**LIN7A – Protein lin-7 homolog A in Bos taurus**

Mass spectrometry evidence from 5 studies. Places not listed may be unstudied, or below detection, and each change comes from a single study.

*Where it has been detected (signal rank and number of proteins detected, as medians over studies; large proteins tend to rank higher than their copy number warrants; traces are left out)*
• sperm | rank 440 of 2500 (1 study)
• cerebral cortex | rank 730 of 1200 (1 study)
• arcuate nucleus | rank 2100 of 4300 (1 study)
• submandibular gland | rank 2100 of 3100 (1 study)

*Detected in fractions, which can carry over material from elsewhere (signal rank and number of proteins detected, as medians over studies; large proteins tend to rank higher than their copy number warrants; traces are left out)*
• rod outer segments, membranes | rank 530 of 2900 (1 study)